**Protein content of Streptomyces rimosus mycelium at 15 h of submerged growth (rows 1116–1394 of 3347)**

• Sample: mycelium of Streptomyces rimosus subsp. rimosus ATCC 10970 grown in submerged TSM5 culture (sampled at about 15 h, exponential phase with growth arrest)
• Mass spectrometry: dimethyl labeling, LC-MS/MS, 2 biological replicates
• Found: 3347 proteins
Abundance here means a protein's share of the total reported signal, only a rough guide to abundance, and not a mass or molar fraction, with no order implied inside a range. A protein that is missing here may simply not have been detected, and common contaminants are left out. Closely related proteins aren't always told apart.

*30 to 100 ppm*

| id | protein name |
| --- | --- |
| ccsB | c-type cytochrome biogenesis protein CcsB |
| cobG | precorrin-3B synthase |
| CP048261.1_prot_2512 | phosphoribosyltransferase |
| CP048261.1_prot_5154 | ATP-binding cassette domain-containing protein |
| CP048261.1_prot_QST78901.1_149 | hypothetical protein |
| CP048261.1_prot_QST79053.1_333 | hypothetical protein |
| CP048261.1_prot_QST79061.1_343 | FAD-dependent monooxygenase |
| CP048261.1_prot_QST79079.1_365 | anti-sigma regulatory factor |
| CP048261.1_prot_QST79258.1_580 | erythromycin esterase family protein |
| CP048261.1_prot_QST79302.1_629 | ABC-ATPase domain-containing protein |
| CP048261.1_prot_QST79312.1_640 | alpha/beta hydrolase |
| CP048261.1_prot_QST79329.1_657 | nucleoside hydrolase |
| CP048261.1_prot_QST79378.1_720 | acyl-CoA dehydrogenase |
| CP048261.1_prot_QST79379.1_721 | non-ribosomal peptide synthetase |
| CP048261.1_prot_QST79380.1_722 | non-ribosomal peptide synthetase |
| CP048261.1_prot_QST79426.1_773 | GntR family transcriptional regulator |
| CP048261.1_prot_QST79439.1_787 | LppX_LprAFG lipoprotein |
| CP048261.1_prot_QST79496.1_856 | hypothetical protein |
| CP048261.1_prot_QST79498.1_859 | molybdopterin-dependent oxidoreductase |
| CP048261.1_prot_QST79500.1_861 | cysteine hydrolase |
| CP048261.1_prot_QST79584.1_961 | SigB/SigF/SigG family RNA polymerase sigma factor |
| CP048261.1_prot_QST79601.1_985 | NAD(P)/FAD-dependent oxidoreductase |
| CP048261.1_prot_QST79648.1_1036 | PhzF family phenazine biosynthesis protein |
| CP048261.1_prot_QST79656.1_1045 | bifunctional nuclease family protein |
| CP048261.1_prot_QST79677.1_1068 | roadblock/LC7 domain-containing protein |
| CP048261.1_prot_QST79762.1_1164 | zinc-binding dehydrogenase |
| CP048261.1_prot_QST79782.1_1193 | AAA family ATPase |
| CP048261.1_prot_QST79799.1_1214 | MOSC domain-containing protein |
| CP048261.1_prot_QST79803.1_1221 | DeoR/GlpR transcriptional regulator |
| CP048261.1_prot_QST79866.1_1292 | riboflavin synthase |
| CP048261.1_prot_QST79912.1_1344 | shikimate kinase |
| CP048261.1_prot_QST79921.1_1356 | vitamin K epoxide reductase family protein |
| CP048261.1_prot_QST79923.1_1358 | MBL fold metallo-hydrolase |
| CP048261.1_prot_QST79952.1_1391 | DsbA family protein |
| CP048261.1_prot_QST79961.1_1401 | nuclear transport factor 2 family protein |
| CP048261.1_prot_QST80070.1_1522 | ferredoxin |
| CP048261.1_prot_QST80083.1_1536 | hypothetical protein |
| CP048261.1_prot_QST80085.1_1539 | nucleoside phosphorylase |
| CP048261.1_prot_QST80101.1_1558 | MSMEG_4193 family putative phosphomutase |
| CP048261.1_prot_QST80110.1_1569 | NAD-dependent epimerase/dehydratase family protein |
| CP048261.1_prot_QST80206.1_1689 | acyl-CoA dehydrogenase |
| CP048261.1_prot_QST80215.1_1698 | DNA primase |
| CP048261.1_prot_QST80234.1_1720 | prephenate dehydrogenase |
| CP048261.1_prot_QST80260.1_1751 | ABC transporter ATP-binding protein |
| CP048261.1_prot_QST80269.1_1761 | IucA/IucC family siderophore biosynthesis protein |
| CP048261.1_prot_QST80271.1_1763 | DNA-3-methyladenine glycosylase |
| CP048261.1_prot_QST80272.1_1764 | sporulation protein |
| CP048261.1_prot_QST80317.1_1814 | hypothetical protein |
| CP048261.1_prot_QST80336.1_1834 | threonine-phosphate decarboxylase |
| CP048261.1_prot_QST80343.1_1843 | alpha/beta hydrolase |
| CP048261.1_prot_QST80361.1_1866 | DUF839 domain-containing protein |
| CP048261.1_prot_QST80378.1_1886 | non-heme iron oxygenase ferredoxin subunit |
| CP048261.1_prot_QST80393.1_1903 | RNA polymerase-binding protein RbpA |
| CP048261.1_prot_QST80431.1_1950 | dephospho-CoA kinase |
| CP048261.1_prot_QST80465.1_1989 | hypothetical protein |
| CP048261.1_prot_QST80491.1_2019 | TIGR03085 family protein |
| CP048261.1_prot_QST80520.1_2051 | alkaline phosphatase |
| CP048261.1_prot_QST80526.1_2057 | TraR/DksA family transcriptional regulator |
| CP048261.1_prot_QST80551.1_2086 | NAD(P)/FAD-dependent oxidoreductase |
| CP048261.1_prot_QST80554.1_2089 | thiamine phosphate synthase |
| CP048261.1_prot_QST80579.1_2116 | ArsA family ATPase |
| CP048261.1_prot_QST80609.1_2150 | hypothetical protein |
| CP048261.1_prot_QST80631.1_2178 | TIGR01777 family protein |
| CP048261.1_prot_QST80665.1_2221 | 1,4-alpha-glucan branching protein |
| CP048261.1_prot_QST80673.1_2232 | bifunctional |
| CP048261.1_prot_QST80675.1_2234 | DsbA family protein |
| CP048261.1_prot_QST80699.1_2263 | hypothetical protein |
| CP048261.1_prot_QST80820.1_2399 | bifunctional RNase H/acid phosphatase |
| CP048261.1_prot_QST80838.1_2421 | class I SAM-dependent methyltransferase |
| CP048261.1_prot_QST80840.1_2423 | hypothetical protein |
| CP048261.1_prot_QST80903.1_2494 | L-tyrosine/L-tryptophan isonitrile synthase family protein |
| CP048261.1_prot_QST80920.1_2516 | DUF475 domain-containing protein |
| CP048261.1_prot_QST80939.1_2541 | NAD(P)-dependent oxidoreductase |
| CP048261.1_prot_QST80970.1_2583 | YtxH domain-containing protein |
| CP048261.1_prot_QST80975.1_2588 | FAD-dependent oxidoreductase |
| CP048261.1_prot_QST81014.1_2636 | pyruvate, phosphate dikinase |
| CP048261.1_prot_QST81040.1_2666 | cytidine deaminase |
| CP048261.1_prot_QST81055.1_2684 | nitronate monooxygenase |
| CP048261.1_prot_QST81063.1_2694 | long-chain fatty acid--CoA ligase |
| CP048261.1_prot_QST81094.1_2731 | DUF2344 domain-containing protein |
| CP048261.1_prot_QST81153.1_2800 | xanthine dehydrogenase family protein molybdopterin-binding subunit |
| CP048261.1_prot_QST81186.1_2845 | rod shape-determining protein |
| CP048261.1_prot_QST81222.1_2888 | NAD-dependent malic enzyme |
| CP048261.1_prot_QST81229.1_2895 | hypothetical protein |
| CP048261.1_prot_QST81230.1_2896 | hypothetical protein |
| CP048261.1_prot_QST81235.1_2901 | TetR/AcrR family transcriptional regulator |
| CP048261.1_prot_QST81246.1_2913 | NAD(P)H-binding protein |
| CP048261.1_prot_QST81260.1_2929 | histidine phosphatase family protein |
| CP048261.1_prot_QST81280.1_2954 | hypothetical protein |
| CP048261.1_prot_QST81291.1_2966 | ABC transporter ATP-binding protein |
| CP048261.1_prot_QST81292.1_2967 | phosphonatase-like hydrolase |
| CP048261.1_prot_QST81312.1_2994 | DUF3618 domain-containing protein |
| CP048261.1_prot_QST81352.1_3037 | hypothetical protein |
| CP048261.1_prot_QST81412.1_3103 | hypothetical protein |
| CP048261.1_prot_QST81432.1_3128 | mannose-6-phosphate isomerase |
| CP048261.1_prot_QST81444.1_3142 | NDP-sugar synthase |
| CP048261.1_prot_QST81479.1_3181 | imidazolonepropionase |
| CP048261.1_prot_QST81522.1_3232 | nucleoside triphosphate pyrophosphohydrolase |
| CP048261.1_prot_QST81530.1_3242 | hypothetical protein |
| CP048261.1_prot_QST81570.1_3283 | beta-lactamase family protein |
| CP048261.1_prot_QST81613.1_3339 | FmdB family transcriptional regulator |
| CP048261.1_prot_QST81630.1_3359 | L,D-transpeptidase |
| CP048261.1_prot_QST82026.1_3814 | hypothetical protein |
| CP048261.1_prot_QST82033.1_3823 | helix-turn-helix domain-containing protein |
| CP048261.1_prot_QST82074.1_3869 | MFS transporter |
| CP048261.1_prot_QST82250.1_4075 | maleylpyruvate isomerase family mycothiol-dependent enzyme |
| CP048261.1_prot_QST82272.1_4100 | bacterial proteasome activator family protein |
| CP048261.1_prot_QST82339.1_4176 | hypothetical protein |
| CP048261.1_prot_QST82375.1_4218 | cystathionine gamma-lyase |
| CP048261.1_prot_QST82377.1_4221 | cupin domain-containing protein |
| CP048261.1_prot_QST82435.1_4285 | serine/threonine-protein phosphatase |
| CP048261.1_prot_QST82522.1_4387 | Dabb family protein |
| CP048261.1_prot_QST82574.1_4451 | YbaB/EbfC family nucleoid-associated protein |
| CP048261.1_prot_QST82618.1_4506 | ArsA family ATPase |
| CP048261.1_prot_QST82664.1_4553 | amino acid adenylation domain-containing protein |
| CP048261.1_prot_QST82734.1_4634 | NADH-quinone oxidoreductase subunit D |
| CP048261.1_prot_QST82737.1_4637 | response regulator transcription factor |
| CP048261.1_prot_QST82738.1_4638 | SAM-dependent methyltransferase |
| CP048261.1_prot_QST82767.1_4672 | hypothetical protein |
| CP048261.1_prot_QST82818.1_4729 | excinuclease ABC subunit UvrA |
| CP048261.1_prot_QST82824.1_4735 | NAD(P)H-dependent oxidoreductase |
| CP048261.1_prot_QST82835.1_4747 | sulfur reduction protein DsrE |
| CP048261.1_prot_QST82847.1_4761 | response regulator transcription factor |
| CP048261.1_prot_QST82850.1_4764 | NAD(P)H-binding protein |
| CP048261.1_prot_QST82855.1_4770 | NAD(P)-binding domain-containing protein |
| CP048261.1_prot_QST82864.1_4779 | CHAD domain-containing protein |
| CP048261.1_prot_QST82874.1_4792 | two-component sensor histidine kinase |
| CP048261.1_prot_QST82907.1_4830 | MoaD/ThiS family protein |
| CP048261.1_prot_QST82908.1_4831 | cold-shock protein |
| CP048261.1_prot_QST82924.1_4848 | DEAD/DEAH box helicase |
| CP048261.1_prot_QST82936.1_4863 | DUF3027 domain-containing protein |
| CP048261.1_prot_QST83029.1_4972 | AAA family ATPase |
| CP048261.1_prot_QST83071.1_5021 | ATP-dependent Clp protease ATP-binding subunit |
| CP048261.1_prot_QST83162.1_5128 | septum formation inhibitor Maf |
| CP048261.1_prot_QST83163.1_5129 | penicillin-binding protein 2 |
| CP048261.1_prot_QST83167.1_5133 | adenylate/guanylate cyclase domain-containing protein |
| CP048261.1_prot_QST83184.1_5153 | threonine ammonia-lyase |
| CP048261.1_prot_QST83196.1_5167 | phosphoenolpyruvate carboxykinase (GTP) |
| CP048261.1_prot_QST83200.1_5172 | amino acid deaminase |
| CP048261.1_prot_QST83225.1_5206 | isoprenyl transferase |
| CP048261.1_prot_QST83242.1_5223 | penicillin-binding protein |
| CP048261.1_prot_QST83255.1_5239 | ROK family protein |
| CP048261.1_prot_QST83265.1_5250 | APC family permease |
| CP048261.1_prot_QST83275.1_5262 | ABC transporter permease |
| CP048261.1_prot_QST83277.1_5264 | ABC transporter ATP-binding protein |
| CP048261.1_prot_QST83297.1_5286 | hypothetical protein |
| CP048261.1_prot_QST83304.1_5295 | ferredoxin family protein |
| CP048261.1_prot_QST83309.1_5300 | TIGR00730 family Rossman fold protein |
| CP048261.1_prot_QST83311.1_5303 | DNA-3-methyladenine glycosylase I |
| CP048261.1_prot_QST83321.1_5316 | hypothetical protein |
| CP048261.1_prot_QST83323.1_5318 | suppressor of fused domain protein |
| CP048261.1_prot_QST83366.1_5364 | SDR family oxidoreductase |
| CP048261.1_prot_QST83383.1_5383 | hydrolase |
| CP048261.1_prot_QST83413.1_5418 | pyridoxal-phosphate dependent enzyme |
| CP048261.1_prot_QST83438.1_5448 | PAS domain-containing protein |
| CP048261.1_prot_QST83443.1_5453 | class I SAM-dependent methyltransferase |
| CP048261.1_prot_QST83445.1_5456 | ABC transporter substrate-binding protein |
| CP048261.1_prot_QST83471.1_5490 | hypothetical protein |
| CP048261.1_prot_QST83474.1_5493 | DUF742 domain-containing protein |
| CP048261.1_prot_QST83493.1_5517 | acyl-CoA dehydrogenase family protein |
| CP048261.1_prot_QST83501.1_5526 | hypothetical protein |
| CP048261.1_prot_QST83534.1_5562 | ATP-binding protein |
| CP048261.1_prot_QST83631.1_5672 | L-serine ammonia-lyase |
| CP048261.1_prot_QST83680.1_5728 | 2-hydroxyacid dehydrogenase |
| CP048261.1_prot_QST83708.1_5760 | DUF742 domain-containing protein |
| CP048261.1_prot_QST83731.1_5784 | 1-acyl-sn-glycerol-3-phosphate acyltransferase |
| CP048261.1_prot_QST83751.1_5805 | acylphosphatase |
| CP048261.1_prot_QST83756.1_5810 | cytosine permease |
| CP048261.1_prot_QST83852.1_5921 | hypothetical protein |
| CP048261.1_prot_QST83854.1_5923 | S8 family serine peptidase |
| CP048261.1_prot_QST83869.1_5942 | insulinase family protein |
| CP048261.1_prot_QST83880.1_5953 | response regulator |
| CP048261.1_prot_QST83881.1_5954 | DNA translocase FtsK |
| CP048261.1_prot_QST83912.1_5991 | hypothetical protein |
| CP048261.1_prot_QST83936.1_6017 | ADP-ribosylglycohydrolase family protein |
| CP048261.1_prot_QST83962.1_6049 | GNAT family N-acetyltransferase |
| CP048261.1_prot_QST83968.1_6055 | DUF3071 domain-containing protein |
| CP048261.1_prot_QST83975.1_6062 | HAMP domain-containing histidine kinase |
| CP048261.1_prot_QST83992.1_6084 | hypothetical protein |
| CP048261.1_prot_QST84036.1_6144 | glycosyltransferase family 1 protein |
| CP048261.1_prot_QST84040.1_6148 | amino acid adenylation domain-containing protein |
| CP048261.1_prot_QST84045.1_6154 | (2,3-dihydroxybenzoyl)adenylate synthase |
| CP048261.1_prot_QST84046.1_6155 | isochorismatase family protein |
| CP048261.1_prot_QST84056.1_6165 | antibiotic biosynthesis monooxygenase |
| CP048261.1_prot_QST84100.1_6214 | 3 terminal RNA ribose 2-O-methyltransferase Hen1 |
| CP048261.1_prot_QST84167.1_6297 | FAD-dependent oxidoreductase |
| CP048261.1_prot_QST84207.1_6346 | aminoglycoside phosphotransferase family protein |
| CP048261.1_prot_QST84231.1_6377 | ABC transporter substrate-binding protein |
| CP048261.1_prot_QST84263.1_6414 | SDR family oxidoreductase |
| CP048261.1_prot_QST84285.1_6440 | PucR family transcriptional regulator |
| CP048261.1_prot_QST84295.1_6452 | GNAT family N-acetyltransferase |
| CP048261.1_prot_QST84300.1_6457 | AMP-binding protein |
| CP048261.1_prot_QST84326.1_6487 | IclR family transcriptional regulator |
| CP048261.1_prot_QST84332.1_6495 | helix-turn-helix transcriptional regulator |
| CP048261.1_prot_QST84335.1_6498 | cytochrome P450 |
| CP048261.1_prot_QST84339.1_6504 | sugar ABC transporter substrate-binding protein |
| CP048261.1_prot_QST84341.1_6506 | sugar ABC transporter ATP-binding protein |
| CP048261.1_prot_QST84363.1_6530 | MBL fold metallo-hydrolase |
| CP048261.1_prot_QST84428.1_6600 | 3-hydroxyacyl-CoA dehydrogenase family protein |
| CP048261.1_prot_QST84448.1_6622 | 4-phosphopantetheinyl transferase superfamily protein |
| CP048261.1_prot_QST84465.1_6642 | mandelate racemase |
| CP048261.1_prot_QST84473.1_6653 | monooxygenase |
| CP048261.1_prot_QST84489.1_6675 | methyltransferase domain-containing protein |
| CP048261.1_prot_QST84552.1_6754 | antibiotic biosynthesis monooxygenase |
| CP048261.1_prot_QST84626.1_6842 | amino acid permease |
| CP048261.1_prot_QST84667.1_6888 | aspartate aminotransferase family protein |
| CP048261.1_prot_QST84888.1_7153 | YjbQ family protein |
| CP048261.1_prot_QST84894.1_7164 |  |
| CP048261.1_prot_QST84896.1_7168 | non-ribosomal peptide synthase |
| CP048261.1_prot_QST84917.1_7191 | glyceraldehyde-3-phosphate dehydrogenase |
| CP048261.1_prot_QST85000.1_7299 | hypothetical protein |
| CP048261.1_prot_QST85254.1_7625 | YncE family protein |
| CP048261.1_prot_QST85288.1_7669 | glycosyltransferase family 1 protein |
| CP048261.1_prot_QST85373.1_7775 | acyl-CoA dehydrogenase |
| CP048261.1_prot_QST85377.1_7780 | Lrp/AsnC family transcriptional regulator |
| CP048261.1_prot_QST85442.1_7865 | DUF4073 domain-containing protein |
| CP048261.1_prot_QST85509.1_7943 | PucR family transcriptional regulator |
| CP048261.1_prot_QST85640.1_706 | peptidase |
| CP048261.1_prot_QST85667.1_968 | alpha/beta hydrolase |
| CP048261.1_prot_QST85676.1_1048 | DUF881 domain-containing protein |
| CP048261.1_prot_QST85682.1_1132 | VOC family protein |
| CP048261.1_prot_QST85729.1_1501 | 5-3 exonuclease |
| CP048261.1_prot_QST85767.1_1774 | response regulator transcription factor |
| CP048261.1_prot_QST85790.1_1963 | hotdog fold thioesterase |
| CP048261.1_prot_QST85851.1_2491 | heavy metal translocating P-type ATPase |
| CP048261.1_prot_QST85852.1_2495 | ABC transporter ATP-binding protein |
| CP048261.1_prot_QST85944.1_3183 | allantoate amidohydrolase |
| CP048261.1_prot_QST85953.1_3291 | peptidase S41 |
| CP048261.1_prot_QST85961.1_3331 | MogA/MoaB family molybdenum cofactor biosynthesis protein |
| CP048261.1_prot_QST86001.1_3703 | YccF domain-containing protein |
| CP048261.1_prot_QST86018.1_3819 | beta-phosphoglucomutase family hydrolase |
| CP048261.1_prot_QST86020.1_3840 | HAD-IB family hydrolase |
| CP048261.1_prot_QST86069.1_4298 | hypothetical protein |
| CP048261.1_prot_QST86145.1_4981 | hypothetical protein |
| CP048261.1_prot_QST86192.1_5409 | PAS domain-containing protein |
| CP048261.1_prot_QST86206.1_5487 | MarR family transcriptional regulator |
| CP048261.1_prot_QST86237.1_5757 | roadblock/LC7 domain-containing protein |
| CP048261.1_prot_QST86301.1_6272 | iron ABC transporter permease |
| CP048261.1_prot_QST86341.1_6591 | glycerate kinase |
| CP048261.1_prot_QST86366.1_6740 | tetratricopeptide repeat protein |
| CP048261.1_prot_QST86380.1_6881 | FAD-dependent oxidoreductase |
| CP048261.1_prot_QST86419.1_7167 | GSCFA domain-containing protein |
| CP048261.1_prot_QST86469.1_7535 | methyltransferase |
| CP048261.1_prot_QST86527.1_7979 | cytochrome P450 |
| CP048262.1_prot_QST86560.1_37 | CsbD family protein |
| cysD | sulfate adenylyltransferase subunit CysD |
| dusB | tRNA dihydrouridine synthase DusB |
| eda | bifunctional 4-hydroxy-2-oxoglutarate aldolase/2-dehydro-3-deoxy-phosphogluconate aldolase |
| folP | dihydropteroate synthase |
| gvpA | gas vesicle structural protein GvpA |
| hisB | imidazoleglycerol-phosphate dehydratase HisB |
| lepB | signal peptidase I |
| leuD | 3-isopropylmalate dehydratase small subunit |
| lon | endopeptidase La |
| mce | methylmalonyl-CoA epimerase |
| meaB | methylmalonyl Co-A mutase-associated GTPase MeaB |
| menC | o-succinylbenzoate synthase |
| metF | methylenetetrahydrofolate reductase |
| miaB | tRNA (N6-isopentenyl adenosine(37)-C2)-methylthiotransferase MiaB |
| mshB | N-acetyl-1-D-myo-inositol-2-amino-2-deoxy-alpha-D-glucopyranoside deacetylase |
| msrA | peptide-methionine (S)-S-oxide reductase MsrA |
| nagA | N-acetylglucosamine-6-phosphate deacetylase |
| nuoE | NADH-quinone oxidoreductase subunit NuoE |
| pgeF | peptidoglycan editing factor PgeF |
| proC | pyrroline-5-carboxylate reductase |
| recN | DNA repair protein RecN |
| ribD | bifunctional diaminohydroxyphosphoribosylaminopyrimidine deaminase/5-amino-6-(5-phosphoribosylamino)uracil reductase RibD |
| rimM | ribosome maturation factor RimM |
| rph | ribonuclease PH |
| rsmG | 16S rRNA (guanine(527)-N(7))-methyltransferase RsmG |
| ruvX | Holliday junction resolvase RuvX |
| secE | preprotein translocase subunit SecE |
| tatC | twin-arginine translocase subunit TatC |
| trpD | anthranilate phosphoribosyltransferase |
| truA | tRNA pseudouridine(38-40) synthase TruA |
| tsaB | tRNA (adenosine(37)-N6)-threonylcarbamoyltransferase complex dimerization subunit type 1 TsaB |
| tsaE | tRNA (adenosine(37)-N6)-threonylcarbamoyltransferase complex ATPase subunit type 1 TsaE |
| ugpC | sn-glycerol-3-phosphate ABC transporter ATP-binding protein UgpC |
| zapE | cell division protein ZapE |